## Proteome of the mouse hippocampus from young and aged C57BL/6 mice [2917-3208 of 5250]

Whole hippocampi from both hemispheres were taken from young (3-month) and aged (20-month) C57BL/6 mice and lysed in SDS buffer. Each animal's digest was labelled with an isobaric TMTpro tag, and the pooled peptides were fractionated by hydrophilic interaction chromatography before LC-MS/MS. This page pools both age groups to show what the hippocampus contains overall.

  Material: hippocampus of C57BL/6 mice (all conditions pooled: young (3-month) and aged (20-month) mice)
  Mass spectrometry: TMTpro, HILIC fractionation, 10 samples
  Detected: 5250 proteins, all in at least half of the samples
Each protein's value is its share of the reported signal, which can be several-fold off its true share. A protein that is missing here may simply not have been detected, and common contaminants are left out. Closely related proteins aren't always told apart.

  Arhgef6 | 68 ppm
  Mrpl39 | 68 ppm
  Pde12 | 68 ppm
  Tbk1 | 68 ppm
  Sumo1 | 68 ppm
  Cnpy2 | 68 ppm
  Clcn4 | 68 ppm
  Hectd3 | 68 ppm
  Ncbp2 | 68 ppm
  Heatr5b | 68 ppm
  Stk32c | 68 ppm
  Sh3bgrl2 | 68 ppm
  Ryr3 | 68 ppm
  Phkb | 67 ppm
  Col1a2 | 67 ppm
  Sema7a | 67 ppm
  Entpd1 | 67 ppm
  Ethe1 | 67 ppm
  Supv3l1 | 67 ppm
  Aftph | 67 ppm
  Spryd4 | 67 ppm
  Tubgcp3 | 67 ppm
  Lbr | 67 ppm
  Tbc1d5 | 67 ppm
  5031439G07Rik | 67 ppm
  Gabrb3 | 67 ppm
  H2ax | 67 ppm
  Zmynd8 | 67 ppm
  Lzts1 | 67 ppm
  Snf8 | 67 ppm
  Cpd | 67 ppm
  Rufy1 | 67 ppm
  Cd9 | 67 ppm
  Ctsl | 67 ppm
  Tmem65 | 67 ppm
  Hax1 | 67 ppm
  Psma2 | 67 ppm
  Nemf | 66 ppm
  Myo1c | 66 ppm
  Sdr39u1 | 66 ppm
  Fbl | 66 ppm
  Mdga2 | 66 ppm
  Sf3a2 | 66 ppm
  Irgq | 66 ppm
  Wrnip1 | 66 ppm
  Hmgn3 | 66 ppm
  Cav1 | 66 ppm
  Afg1l | 66 ppm
  Fam98a | 66 ppm
  Shfl | 66 ppm
  Srprb | 66 ppm
  Ark2n | 66 ppm
  Golm2 | 66 ppm
  Opa3 | 66 ppm
  Sorcs3 | 66 ppm
  Gspt2 | 66 ppm
  Serpinc1 | 66 ppm
  Bag5 | 66 ppm
  Bpnt2 | 66 ppm
  Tubg1 | 66 ppm
  Nup62 | 66 ppm
  Pnkd | 66 ppm
  Pla2g7 | 66 ppm
  Stum | 66 ppm
  Spock2 | 66 ppm
  Il1rap | 66 ppm
  S100a13 | 66 ppm
  Cnot3 | 65 ppm
  Cpsf7 | 65 ppm
  Armh3 | 65 ppm
  Map2k2 | 65 ppm
  Dr1 | 65 ppm
  Grk6 | 65 ppm
  B2m | 65 ppm
  Metap1 | 65 ppm
  Adnp | 65 ppm
  Pmm2 | 65 ppm
  Smcr8 | 65 ppm
  Itm2b | 65 ppm
  Mybbp1a | 65 ppm
  Sst | 65 ppm
  Wdr91 | 65 ppm
  Gnpda2 | 65 ppm
  Dock11 | 65 ppm
  Usp32 | 65 ppm
  Ccs | 65 ppm
  Tub | 65 ppm
  Rps20 | 64 ppm
  Pgrmc2 | 64 ppm
  Serpinh1 | 64 ppm
  Lmbrd1 | 64 ppm
  Psd2 | 64 ppm
  Ddc | 64 ppm
  Alad | 64 ppm
  Thnsl1 | 64 ppm
  H1-2 | 64 ppm
  Spata2 | 64 ppm
  Gab1 | 64 ppm
  Peak1 | 64 ppm
  Smarcd1 | 64 ppm
  Gmpr2 | 64 ppm
  Dctn5 | 64 ppm
  Ube2i | 64 ppm
  Naa50 | 64 ppm
  Brox | 64 ppm
  Lrp1b | 64 ppm
  Palmd | 63 ppm
  Clip3 | 63 ppm
  Rps28 | 63 ppm
  Elp3 | 63 ppm
  Eci1 | 63 ppm
  Aldh3b1 | 63 ppm
  Hmgb2 | 63 ppm
  Tsn | 63 ppm
  Spcs2 | 63 ppm
  Magi3 | 63 ppm
  Qki | 63 ppm
  Mrps9 | 63 ppm
  Xrn1 | 63 ppm
  Mob2 | 63 ppm
  Lhpp | 63 ppm
  Lypla1 | 63 ppm
  Ate1 | 62 ppm
  Ublcp1 | 62 ppm
  Skic3 | 62 ppm
  Mrpl12 | 62 ppm
  Otud6b | 62 ppm
  Enpp2 | 62 ppm
  Itgam | 62 ppm
  Znf207 | 62 ppm
  Tbc1d22a | 62 ppm
  C4b | 62 ppm
  Cpne3 | 62 ppm
  Ncor2 | 62 ppm
  Arl15 | 62 ppm
  Ago1 | 62 ppm
  Vps35l | 62 ppm
  Zkscan16 | 62 ppm
  Ptpn3 | 62 ppm
  Mib1 | 62 ppm
  Tbc1d8b | 62 ppm
  Pfdn1 | 62 ppm
  Slc44a2 | 62 ppm
  Nsd1 | 62 ppm
  Tax1bp1 | 62 ppm
  Scn3b | 62 ppm
  Itm2c | 62 ppm
  Plxna2 | 62 ppm
  Tns3 | 62 ppm
  Fbxo3 | 61 ppm
  Plxnd1 | 61 ppm
  Slc25a23 | 61 ppm
  Slc6a9 | 61 ppm
  Paip1 | 61 ppm
  Fer | 61 ppm
  Svop | 61 ppm
  Lsm2 | 61 ppm
  Smap | 61 ppm
  Tamm41 | 61 ppm
  Smg1 | 61 ppm
  Tsc1 | 61 ppm
  Tiam2 | 61 ppm
  Akap10 | 61 ppm
  C2cd5 | 61 ppm
  Elp2 | 61 ppm
  Pcyox1l | 61 ppm
  Stk4 | 61 ppm
  Katnal1 | 61 ppm
  Adar | 61 ppm
  Cd2ap | 61 ppm
  Slc25a27 | 61 ppm
  Snrpf | 61 ppm
  Daam2 | 61 ppm
  Nherf2 | 61 ppm
  Serpina1e | 61 ppm
  Itfg1 | 61 ppm
  Tgfbrap1 | 61 ppm
  Mien1 | 61 ppm
  Ndufc2 | 60 ppm
  Apex1 | 60 ppm
  Ptprj | 60 ppm
  Pfdn5 | 60 ppm
  Srrm1 | 60 ppm
  Gmppa | 60 ppm
  Celf1 | 60 ppm
  Nup205 | 60 ppm
  Gopc | 60 ppm
  Dennd10 | 60 ppm
  Ppip5k1 | 60 ppm
  Hivep2 | 60 ppm
  Map4k4 | 60 ppm
  Sqor | 60 ppm
  Pde10a | 60 ppm
  Pafah1b2 | 60 ppm
  Mtap | 60 ppm
  Cnnm1 | 60 ppm
  Jakmip2 | 60 ppm
  Prpf6 | 60 ppm
  Trim32 | 60 ppm
  Cyth2 | 60 ppm
  Rpl36a | 59 ppm
  Purg | 59 ppm
  Spcs1 | 59 ppm
  Aip | 59 ppm
  Gorasp2 | 59 ppm
  Akap8l | 59 ppm
  Fgf1 | 59 ppm
  Csmd2 | 59 ppm
  Hnmt | 59 ppm
  Iba57 | 59 ppm
  Rps15a | 59 ppm
  Hdac1 | 59 ppm
  Becn1 | 59 ppm
  Gltp | 59 ppm
  Sez6l | 59 ppm
  Hsdl1 | 59 ppm
  Rab12 | 59 ppm
  Lysmd1 | 59 ppm
  Cpne5 | 59 ppm
  Fam234b | 59 ppm
  Cdc23 | 59 ppm
  Uprt | 58 ppm
  Hmgb3 | 58 ppm
  Ppp4r2 | 58 ppm
  Lrrc40 | 58 ppm
  Ttll12 | 58 ppm
  Mogs | 58 ppm
  Slc22a23 | 58 ppm
  Uvrag | 58 ppm
  Upf2 | 58 ppm
  Cnn1 | 58 ppm
  Ltn1 | 58 ppm
  Arf6 | 58 ppm
  Dynll2 | 58 ppm
  Ube3c | 58 ppm
  Pde4b | 58 ppm
  Prpf31 | 58 ppm
  Ube4b | 58 ppm
  Gabra2 | 58 ppm
  Coq8a | 58 ppm
  Cygb | 58 ppm
  Ston2 | 58 ppm
  Slc25a13 | 58 ppm
  Zdhhc5 | 58 ppm
  Tbl1xr1 | 58 ppm
  Scyl1 | 57 ppm
  Lztfl1 | 57 ppm
  Ophn1 | 57 ppm
  Grik2 | 57 ppm
  Suox | 57 ppm
  Rps15 | 57 ppm
  Nacad | 57 ppm
  Prune2 | 57 ppm
  Prxl2b | 57 ppm
  Rims2 | 57 ppm
  Slc30a1 | 57 ppm
  Cox7a2l | 57 ppm
  Cyria | 57 ppm
  Edc3 | 57 ppm
  Pygl | 57 ppm
  Btbd17 | 57 ppm
  Os9 | 56 ppm
  Bpgm | 56 ppm
  Xpo5 | 56 ppm
  Dcakd | 56 ppm
  Dnajb5 | 56 ppm
  Arfip1 | 56 ppm
  Pfdn4 | 56 ppm
  Anxa4 | 56 ppm
  Get4 | 56 ppm
  Rpl21 | 56 ppm
  Ptprg | 56 ppm
  Kras | 56 ppm
  Ccdc92 | 56 ppm
  Atg16l1 | 56 ppm
  Acox1 | 56 ppm
  QNG1 | 56 ppm
  Adissp | 56 ppm
  Gpt | 56 ppm
  Tnrc6b | 56 ppm
  Tsnax | 56 ppm
  Fam81a | 56 ppm
  Yars2 | 56 ppm
  Cfap418 | 55 ppm
  Atn1 | 55 ppm
  Ankh | 55 ppm
  Nell2 | 55 ppm
  Fbll1 | 55 ppm
  Naxe | 55 ppm
  Ttyh1 | 55 ppm
  Rundc3a | 55 ppm
  Ythdf1 | 55 ppm